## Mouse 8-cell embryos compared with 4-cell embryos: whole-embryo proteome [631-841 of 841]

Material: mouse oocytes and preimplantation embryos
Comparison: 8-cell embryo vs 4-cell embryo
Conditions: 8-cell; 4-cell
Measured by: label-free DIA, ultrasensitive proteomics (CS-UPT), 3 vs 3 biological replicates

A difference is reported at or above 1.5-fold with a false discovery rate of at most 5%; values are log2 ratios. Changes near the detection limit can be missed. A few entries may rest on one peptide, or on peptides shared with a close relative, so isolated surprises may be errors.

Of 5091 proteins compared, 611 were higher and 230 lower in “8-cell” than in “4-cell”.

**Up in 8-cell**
Drg2, Developmentally-regulated GTP-binding protein 2 [Q9QXB9]  +0.9, 3/3 agree, q=0.0009
Rpl6, Large ribosomal subunit protein eL6 [P47911]  +0.9, 3/3 agree, q=0.001
H3c1/H3c2, Histone H3.1 [P68433]  +0.9, 3/3 agree, q=0.001
Baz1a, Bromodomain adjacent to zinc finger domain protein 1A [O88379]  +0.9, 3/3 agree, q=0.01
Rpl17, Large ribosomal subunit protein uL22 [Q9CPR4]  +0.9, 3/3 agree, q=0.001
Mrps18b, Small ribosomal subunit protein mS40 [Q99N84]  +0.9, 3/3 agree, q=0.01
Lrpap1, Alpha-2-macroglobulin receptor-associated protein [P55302]  +0.9, 3/3 agree, q=0.0006
Rpl35a, Large ribosomal subunit protein eL33 [O55142]  +0.9, 3/3 agree, q=0.002
Ddx54, ATP-dependent RNA helicase DDX54 [Q8K4L0]  +0.9, 3/3 agree, q=0.001
Myef2, Myelin expression factor 2 [Q8C854]  +0.9, 3/3 agree, q=0.001
Mrpl39, Large ribosomal subunit protein mL39 [Q9JKF7]  +0.9, 3/3 agree, q=0.03
Rps18, Small ribosomal subunit protein uS13 [P62270]  +0.9, 3/3 agree, q=0.0003
Rps10, Small ribosomal subunit protein eS10 [P63325]  +0.9, 3/3 agree, q=0.0005
Rbm14, RNA-binding protein 14 [Q8C2Q3]  +0.9, 3/3 agree, q=0.003
Rcc1, Regulator of chromosome condensation [Q8VE37]  +0.9, 3/3 agree, q=0.003
Rps17, Small ribosomal subunit protein eS17 [P63276]  +0.9, 3/3 agree, q=0.004
Rps11, Small ribosomal subunit protein uS17 [P62281]  +0.9, 3/3 agree, q=0.001
Dis3, Exosome complex exonuclease RRP44 [Q9CSH3]  +0.9, 3/3 agree, q=0.002
Rps6, Small ribosomal subunit protein eS6 [P62754]  +0.9, 3/3 agree, q=0.001
Utp14a, U3 small nucleolar RNA-associated protein 14 homolog A [Q640M1]  +0.9, 3/3 agree, q=0.01
Atp13a3, Polyamine-transporting ATPase 13A3 [Q5XF89]  +0.9, 3/3 agree, q=0.02
Surf6, Surfeit locus protein 6 [P70279]  +0.9, 3/3 agree, q=0.03
Rpl10a, Large ribosomal subunit protein uL1 [P53026]  +0.9, 3/3 agree, q=0.002
Cdan1, Codanin-1 [Q8CC12]  +0.9, 3/3 agree, q=0.01
Tut1, Speckle targeted PIP5K1A-regulated poly(A) polymerase [Q8R3F9]  +0.9, 3/3 agree, q=0.004
Ptpn2, Tyrosine-protein phosphatase non-receptor type 2 [Q06180]  +0.9, 3/3 agree, q=0.003
Dpf2, Zinc finger protein ubi-d4 [Q61103]  +0.9, 3/3 agree, q=0.01
Dhx30, ATP-dependent RNA helicase DHX30 [Q99PU8]  +0.9, 3/3 agree, q=0.003
Rprd1b, Regulation of nuclear pre-mRNA domain-containing protein 1B [Q9CSU0]  +0.9, 3/3 agree, q=0.004
Mrps22, Small ribosomal subunit protein mS22 [Q9CXW2]  +0.9, 3/3 agree, q=0.01
Ddx17, Probable ATP-dependent RNA helicase DDX17 [Q501J6]  +0.9, 3/3 agree, q=0.002
Clpx, ATP-dependent clpX-like chaperone, mitochondrial [Q9JHS4]  +0.9, 3/3 agree, q=0.001
Rpl21, Large ribosomal subunit protein eL21 [O09167]  +0.9, 3/3 agree, q=0.0004
Tex10, Testis-expressed protein 10 [Q3URQ0]  +0.9, 3/3 agree, q=0.009
Metap1, Methionine aminopeptidase 1 [Q8BP48]  +0.9, 3/3 agree, q=0.003
Rpf1, Ribosome production factor 1 [Q7TND5]  +0.9, 3/3 agree, q=0.006
Polr1a, DNA-directed RNA polymerase I subunit RPA1 [O35134]  +0.9, 3/3 agree, q=0.02
Esco2, N-acetyltransferase ESCO2 [Q8CIB9]  +0.9, 3/3 agree, q=0.03
Mtrex, Exosome RNA helicase MTR4 [Q9CZU3]  +0.9, 3/3 agree, q=0.002
Wdr43, WD repeat-containing protein 43 [Q6ZQL4]  +0.9, 3/3 agree, q=0.02
Btrc, F-box/WD repeat-containing protein 1A [Q3ULA2]  +0.9, 3/3 agree, q=0.01
Larp4b, La-related protein 4B [Q6A0A2]  +0.9, 3/3 agree, q=0.007
Mta2, Metastasis-associated protein MTA2 [Q9R190]  +0.8, 3/3 agree, q=0.002
Rpsa, Small ribosomal subunit protein uS2 [P14206]  +0.8, 3/3 agree, q=0.001
Hdac1, Histone deacetylase 1 [O09106]  +0.8, 3/3 agree, q=0.001
Map1s, Microtubule-associated protein 1S [Q8C052]  +0.8, 3/3 agree, q=0.03
Top1, DNA topoisomerase 1 [Q04750]  +0.8, 3/3 agree, q=0.007
Usp33, Ubiquitin carboxyl-terminal hydrolase 33 [Q8R5K2]  +0.8, 3/3 agree, q=0.02
Dhx9, ATP-dependent RNA helicase A [O70133]  +0.8, 3/3 agree, q=0.006
Emc7, Endoplasmic reticulum membrane protein complex subunit 7 [Q9EP72]  +0.8, 3/3 agree, q=0.03
Sardh, Sarcosine dehydrogenase, mitochondrial [Q99LB7]  +0.8, 3/3 agree, q=0.008
Hnrnpa1, Heterogeneous nuclear ribonucleoprotein A1 [P49312]  +0.8, 3/3 agree, q=0.001
Dnajc2, DnaJ homolog subfamily C member 2 [P54103]  +0.8, 3/3 agree, q=0.005
Xrcc1, DNA repair protein XRCC1 [Q60596]  +0.8, 3/3 agree, q=0.01
Mrps33, Small ribosomal subunit protein mS33 [Q9D2R8]  +0.8, 3/3 agree, q=0.03
Rpl22, Large ribosomal subunit protein eL22 [P67984]  +0.8, 3/3 agree, q=0.001
Ccar1, Cell division cycle and apoptosis regulator protein 1 [Q8CH18]  +0.8, 3/3 agree, q=0.002
Nub1, NEDD8 ultimate buster 1 [P54729]  +0.8, 3/3 agree, q=0.0006
Nolc1, Nucleolar and coiled-body phosphoprotein 1 [E9Q5C9]  +0.8, 3/3 agree, q=0.005
Spty2d1, Protein SPT2 homolog [Q68FG3]  +0.8, 3/3 agree, q=0.01
Prmt1, Protein arginine N-methyltransferase 1 [Q9JIF0]  +0.8, 3/3 agree, q=0.005
Nme2, Nucleoside diphosphate kinase B [Q01768]  +0.8, 3/3 agree, q=0.004
Aurkb, Aurora kinase B [O70126]  +0.8, 3/3 agree, q=0.05
Gcsh, Glycine cleavage system H protein, mitochondrial [Q91WK5]  +0.8, 3/3 agree, q=0.02
Hnrnpab, Heterogeneous nuclear ribonucleoprotein A/B [Q99020]  +0.8, 3/3 agree, q=0.001
Khdrbs1, KH domain-containing, RNA-binding, signal transduction-associated protein 1 [Q60749]  +0.8, 3/3 agree, q=0.002
Rpl13, Large ribosomal subunit protein eL13 [P47963]  +0.8, 3/3 agree, q=0.001
Ptbp1, Polypyrimidine tract-binding protein 1 [P17225]  +0.8, 3/3 agree, q=0.001
Hnrnpu, Heterogeneous nuclear ribonucleoprotein U [Q8VEK3]  +0.8, 3/3 agree, q=0.001
Snrnp70, U1 small nuclear ribonucleoprotein 70 kDa [Q62376]  +0.8, 3/3 agree, q=0.001
Hnrnpa0, Heterogeneous nuclear ribonucleoprotein A0 [Q9CX86]  +0.8, 3/3 agree, q=0.001
Wdtc1, WD and tetratricopeptide repeats protein 1 [Q80ZK9]  +0.8, 3/3 agree, q=0.0009
Nop58, Nucleolar protein 58 [Q6DFW4]  +0.8, 3/3 agree, q=0.008
Lasp1, LIM and SH3 domain protein 1 [Q61792]  +0.8, 3/3 agree, q=0.008
Bcas3, BCAS3 microtubule associated cell migration factor [Q8CCN5]  +0.8, 3/3 agree, q=0.05
Nmt2, Glycylpeptide N-tetradecanoyltransferase 2 [O70311]  +0.8, 3/3 agree, q=0.05
Matr3, Matrin-3 [Q8K310]  +0.8, 3/3 agree, q=0.005
Sun1, SUN domain-containing protein 1 [Q9D666]  +0.8, 3/3 agree, q=0.006
Ube2c, Ubiquitin-conjugating enzyme E2 C [Q9D1C1]  +0.8, 3/3 agree, q=0.01
Prp4k, Serine/threonine-protein kinase PRP4 homolog [Q61136]  +0.8, 3/3 agree, q=0.03
Suz12, Polycomb protein Suz12 [Q80U70]  +0.8, 3/3 agree, q=0.003
Rpl18a, Large ribosomal subunit protein eL20 [P62717]  +0.8, 3/3 agree, q=0.001
Celf1, CUGBP Elav-like family member 1 [P28659]  +0.8, 3/3 agree, q=0.006
Btf3, Transcription factor BTF3 [Q64152]  +0.8, 3/3 agree, q=0.007
Sumo2, Small ubiquitin-related modifier 2 [P61957]  +0.8, 3/3 agree, q=0.001
Rps25, Small ribosomal subunit protein eS25 [P62852]  +0.8, 3/3 agree, q=0.0007
Supt4h1a/Supt4h1b, Transcription elongation factor SPT4-A [P63271]  +0.8, 3/3 agree, q=0.02
Mrpl13, Large ribosomal subunit protein uL13m [Q9D1P0]  +0.8, 3/3 agree, q=0.04
Sfpq, Splicing factor, proline- and glutamine-rich [Q8VIJ6]  +0.8, 3/3 agree, q=0.002
Csde1, Cold shock domain-containing protein E1 [Q91W50]  +0.8, 3/3 agree, q=0.001
Smchd1, Structural maintenance of chromosomes flexible hinge domain-containing protein 1 [Q6P5D8]  +0.8, 3/3 agree, q=0.008
Rpl11, Large ribosomal subunit protein uL5 [Q9CXW4]  +0.8, 3/3 agree, q=0.001
Yme1l1, ATP-dependent zinc metalloprotease YME1L1 [O88967]  +0.8, 3/3 agree, q=0.001
Ppm1g, Protein phosphatase 1G [Q61074]  +0.8, 3/3 agree, q=0.003
Rps15, Small ribosomal subunit protein uS19 [P62843]  +0.8, 3/3 agree, q=0.003
Supt6h, Transcription elongation factor SPT6 [Q62383]  +0.8, 3/3 agree, q=0.004
G3bp1, Ras GTPase-activating protein-binding protein 1 [P97855]  +0.8, 3/3 agree, q=0.007
Mrpl28, Large ribosomal subunit protein bL28m [Q9D1B9]  +0.8, 3/3 agree, q=0.04
Smarcc1, SWI/SNF complex subunit SMARCC1 [P97496]  +0.8, 3/3 agree, q=0.004
Gart, Trifunctional purine biosynthetic protein adenosine-3 [Q64737]  +0.8, 3/3 agree, q=0.01
Med18, Mediator of RNA polymerase II transcription subunit 18 [Q9CZ82]  +0.8, 3/3 agree, q=0.01
Tbl2, Transducin beta-like protein 2 [Q9R099]  +0.7, 3/3 agree, q=0.02
Acadl, Long-chain specific acyl-CoA dehydrogenase, mitochondrial [P51174]  +0.7, 3/3 agree, q=0.02
Nop16, Nucleolar protein 16 [Q9CPT5]  +0.7, 3/3 agree, q=0.03
Rpl29, Large ribosomal subunit protein eL29 [P47915]  +0.7, 3/3 agree, q=0.005
Eif3f, Eukaryotic translation initiation factor 3 subunit F [Q9DCH4]  +0.7, 3/3 agree, q=0.008
Plrg1, Pleiotropic regulator 1 [Q922V4]  +0.7, 3/3 agree, q=0.005
Ddx5, Probable ATP-dependent RNA helicase DDX5 [Q61656]  +0.7, 3/3 agree, q=0.002
Prpf8, Pre-mRNA-processing-splicing factor 8 [Q99PV0]  +0.7, 3/3 agree, q=0.006
Gatad2b, Transcriptional repressor p66-beta [Q8VHR5]  +0.7, 3/3 agree, q=0.003
Yars1, Tyrosine--tRNA ligase, cytoplasmic [Q91WQ3]  +0.7, 3/3 agree, q=0.003
Cdk11b, Cyclin-dependent kinase 11B [P24788]  +0.7, 3/3 agree, q=0.004
Rpl5, Large ribosomal subunit protein uL18 [P47962]  +0.7, 3/3 agree, q=0.003
Ranbp2, E3 SUMO-protein ligase RanBP2 [Q9ERU9]  +0.7, 3/3 agree, q=0.004
Rpl26, Large ribosomal subunit protein uL24 [P61255]  +0.7, 3/3 agree, q=0.0008
Rpl31, Large ribosomal subunit protein eL31 [P62900]  +0.7, 3/3 agree, q=0.001
Vmp1, Vacuole membrane protein 1 [Q99KU0]  +0.7, 3/3 agree, q=0.01
Esf1, ESF1 homolog [Q3V1V3]  +0.7, 3/3 agree, q=0.01
Rpl23a, Large ribosomal subunit protein uL23 [P62751]  +0.7, 3/3 agree, q=0.001
Sart1, U4/U6.U5 tri-snRNP-associated protein 1 [Q9Z315]  +0.7, 3/3 agree, q=0.01
Ccdc117, Coiled-coil domain-containing protein 117 [Q6PB51]  +0.7, 3/3 agree, q=0.01
Xab2, Pre-mRNA-splicing factor SYF1 [Q9DCD2]  +0.7, 3/3 agree, q=0.02
Snx2, Sorting nexin-2 [Q9CWK8]  +0.7, 3/3 agree, q=0.05
Kif22, Kinesin-like protein KIF22 [Q3V300]  +0.7, 3/3 agree, q=0.006
Hcfc1, Host cell factor 1 [Q61191]  +0.7, 3/3 agree, q=0.005
Wsb1, WD repeat and SOCS box-containing protein 1 [O54927]  +0.7, 3/3 agree, q=0.005
Ddx10, Probable ATP-dependent RNA helicase DDX10 [Q80Y44]  +0.7, 3/3 agree, q=0.03
Hmgb1, High mobility group protein B1 [P63158]  +0.7, 3/3 agree, q=0.001
Smarcd2, SWI/SNF-related matrix-associated actin-dependent regulator of chromatin subfamily D member 2 [Q99JR8]  +0.7, 3/3 agree, q=0.004
Dtl, Denticleless protein homolog [Q3TLR7]  +0.7, 3/3 agree, q=0.01
Pnkp, Bifunctional polynucleotide phosphatase/kinase [Q9JLV6]  +0.7, 3/3 agree, q=0.04
Dhx15, ATP-dependent RNA helicase DHX15 [O35286]  +0.7, 3/3 agree, q=0.01
Rps5, Small ribosomal subunit protein uS7 [P97461]  +0.7, 3/3 agree, q=0.002
Dkc1, H/ACA ribonucleoprotein complex subunit DKC1 [Q9ESX5]  +0.7, 3/3 agree, q=0.002
Ythdf2, YTH domain-containing family protein 2 [Q91YT7]  +0.7, 3/3 agree, q=0.007
Pwwp3a, PWWP domain-containing DNA repair factor 3A [Q6DID5]  +0.7, 3/3 agree, q=0.04
Ranbp10, Ran-binding protein 10 [Q6VN19]  +0.7, 3/3 agree, q=0.005
Rps20, Small ribosomal subunit protein uS10 [P60867]  +0.7, 3/3 agree, q=0.001
Rps27, Small ribosomal subunit protein eS27 [Q6ZWU9]  +0.7, 3/3 agree, q=0.002
Kifc1, Kinesin-like protein KIFC1 [Q9QWT9]  +0.7, 3/3 agree, q=0.003
Nudt4, Diphosphoinositol polyphosphate phosphohydrolase 2 [Q8R2U6]  +0.7, 3/3 agree, q=0.04
Csnk1e, Casein kinase I isoform epsilon [Q9JMK2]  +0.7, 3/3 agree, q=0.004
Rps19, Small ribosomal subunit protein eS19 [Q9CZX8]  +0.7, 3/3 agree, q=0.004
Cdc73, Parafibromin [Q8JZM7]  +0.7, 3/3 agree, q=0.003
Raver1, Ribonucleoprotein PTB-binding 1 [Q9CW46]  +0.7, 3/3 agree, q=0.008
Ttl, Tubulin--tyrosine ligase [P38585]  +0.7, 3/3 agree, q=0.02
Mettl13, eEF1A lysine and N-terminal methyltransferase [Q91YR5]  +0.7, 3/3 agree, q=0.04
Gtf2f2, General transcription factor IIF subunit 2 [Q8R0A0]  +0.7, 3/3 agree, q=0.005
Snrpa1, U2 small nuclear ribonucleoprotein A' [P57784]  +0.7, 3/3 agree, q=0.002
Calcoco2, Calcium-binding and coiled-coil domain-containing protein 2 [A2A6M5]  +0.7, 3/3 agree, q=0.01
Prpf6, Pre-mRNA-processing factor 6 [Q91YR7]  +0.7, 3/3 agree, q=0.006
Senp3, Sentrin-specific protease 3 [Q9EP97]  +0.7, 3/3 agree, q=0.01
Hdgf, Hepatoma-derived growth factor [P51859]  +0.7, 3/3 agree, q=0.01
Mon1a, Vacuolar fusion protein MON1 homolog A [Q6PDG8]  +0.7, 3/3 agree, q=0.02
Rpl36a, Large ribosomal subunit protein eL42 [P83882]  +0.7, 3/3 agree, q=0.01
Rpl39, Large ribosomal subunit protein eL39 [P62892]  +0.7, 3/3 agree, q=0.002
Drg1, Developmentally-regulated GTP-binding protein 1 [P32233]  +0.7, 3/3 agree, q=0.01
Lamp2, Lysosome-associated membrane glycoprotein 2 [P17047]  +0.7, 3/3 agree, q=0.02
Hnrnph1, Heterogeneous nuclear ribonucleoprotein H [O35737]  +0.7, 3/3 agree, q=0.006
Smu1, WD40 repeat-containing protein SMU1 [Q3UKJ7]  +0.7, 3/3 agree, q=0.01
Trim33, E3 ubiquitin-protein ligase TRIM33 [Q99PP7]  +0.7, 3/3 agree, q=0.005
Nxf1, Nuclear RNA export factor 1 [Q99JX7]  +0.7, 3/3 agree, q=0.01
Metap2, Methionine aminopeptidase 2 [O08663]  +0.7, 3/3 agree, q=0.006
Timm23, Mitochondrial import inner membrane translocase subunit Tim23 [Q9WTQ8]  +0.6, 3/3 agree, q=0.02
Eed, Polycomb protein EED [Q921E6]  +0.6, 3/3 agree, q=0.03
Hexb, Beta-hexosaminidase subunit beta [P20060]  +0.6, 3/3 agree, q=0.03
Snrnp200, U5 small nuclear ribonucleoprotein 200 kDa helicase [Q6P4T2]  +0.6, 3/3 agree, q=0.01
Nme1, Nucleoside diphosphate kinase A [P15532]  +0.6, 3/3 agree, q=0.002
Cpsf6, Cleavage and polyadenylation specificity factor subunit 6 [Q6NVF9]  +0.6, 3/3 agree, q=0.03
Larp1, La-related protein 1 [Q6ZQ58]  +0.6, 3/3 agree, q=0.05
Ddx51, ATP-dependent RNA helicase DDX51 [Q6P9R1]  +0.6, 3/3 agree, q=0.03
Cndp2, Cytosolic non-specific dipeptidase [Q9D1A2]  +0.6, 3/3 agree, q=0.004
Caprin1, Caprin-1 [Q60865]  +0.6, 3/3 agree, q=0.004
Rack1, Small ribosomal subunit protein RACK1 [P68040]  +0.6, 3/3 agree, q=0.002
Eif3h, Eukaryotic translation initiation factor 3 subunit H [Q91WK2]  +0.6, 3/3 agree, q=0.007
Prkrip1, PRKR-interacting protein 1 [Q9CWV6]  +0.6, 3/3 agree, q=0.02
L2hgdh, L-2-hydroxyglutarate dehydrogenase, mitochondrial [Q91YP0]  +0.6, 3/3 agree, q=0.002
Ilf2, Interleukin enhancer-binding factor 2 [Q9CXY6]  +0.6, 3/3 agree, q=0.03
Rpap3, RNA polymerase II-associated protein 3 [Q9D706]  +0.6, 3/3 agree, q=0.006
Nom1, Nucleolar MIF4G domain-containing protein 1 [Q3UFM5]  +0.6, 3/3 agree, q=0.004
Spns1, Protein spinster homolog 1 [Q8R0G7]  +0.6, 3/3 agree, q=0.04
Snx4, Sorting nexin-4 [Q91YJ2]  +0.6, 3/3 agree, q=0.03
Rangap1, Ran GTPase-activating protein 1 [P46061]  +0.6, 3/3 agree, q=0.004
Eif4e, Eukaryotic translation initiation factor 4E [P63073]  +0.6, 3/3 agree, q=0.004
Safb, Scaffold attachment factor B1 [D3YXK2]  +0.6, 3/3 agree, q=0.003
U2af1, Splicing factor U2AF 35 kDa subunit [Q9D883]  +0.6, 3/3 agree, q=0.04
Snx5, Sorting nexin-5 [Q9D8U8]  +0.6, 3/3 agree, q=0.05
Ulk1, Serine/threonine-protein kinase ULK1 [O70405]  +0.6, 3/3 agree, q=0.003
Chka, Choline kinase alpha [O54804]  +0.6, 3/3 agree, q=0.01
Bnip3l, BCL2/adenovirus E1B 19 kDa protein-interacting protein 3-like [Q9Z2F7]  +0.6, 3/3 agree, q=0.006
Abcf1, ATP-binding cassette sub-family F member 1 [Q6P542]  +0.6, 3/3 agree, q=0.005
Mlf2, Myeloid leukemia factor 2 [Q99KX1]  +0.6, 3/3 agree, q=0.01
Spout1, 28S rRNA (uridine-N(3))-methyltransferase [Q3UHX9]  +0.6, 3/3 agree, q=0.04
Tomm40, Mitochondrial import receptor subunit TOM40 homolog [Q9QYA2]  +0.6, 3/3 agree, q=0.04
Atg7, Ubiquitin-like modifier-activating enzyme ATG7 [Q9D906]  +0.6, 3/3 agree, q=0.008
Tial1, Nucleolysin TIAR [P70318]  +0.6, 3/3 agree, q=0.02
Smc3, Structural maintenance of chromosomes protein 3 [Q9CW03]  +0.6, 3/3 agree, q=0.03
Rab11fip1, Rab11 family-interacting protein 1 [Q9D620]  +0.6, 3/3 agree, q=0.01
Otud6b, Deubiquitinase OTUD6B [Q8K2H2]  +0.6, 3/3 agree, q=0.04
Hspa14, Heat shock 70 kDa protein 14 [Q99M31]  +0.6, 3/3 agree, q=0.03
Srp9, Signal recognition particle 9 kDa protein [P49962]  +0.6, 3/3 agree, q=0.04
Uap1l1, UDP-N-acetylhexosamine pyrophosphorylase-like protein 1 [Q3TW96]  +0.6, 3/3 agree, q=0.008
Abt1, Activator of basal transcription 1 [Q9QYL7]  +0.6, 3/3 agree, q=0.04
Rps21, Small ribosomal subunit protein eS21 [Q9CQR2]  +0.6, 3/3 agree, q=0.03
Ubap2, Ubiquitin-associated protein 2 [Q91VX2]  +0.6, 3/3 agree, q=0.009
Mat2a, S-adenosylmethionine synthase isoform type-2 [Q3THS6]  +0.6, 3/3 agree, q=0.003
Ccnb1, G2/mitotic-specific cyclin-B1 [P24860]  +0.6, 3/3 agree, q=0.04
Guca1a, Guanylyl cyclase-activating protein 1 [P43081]  +0.6, 3/3 agree, q=0.03
Itsn1, Intersectin-1 [Q9Z0R4]  +0.6, 3/3 agree, q=0.01
Fasn, Fatty acid synthase [P19096]  +0.6, 3/3 agree, q=0.003
Pcnt, Pericentrin [P48725]  +0.6, 3/3 agree, q=0.04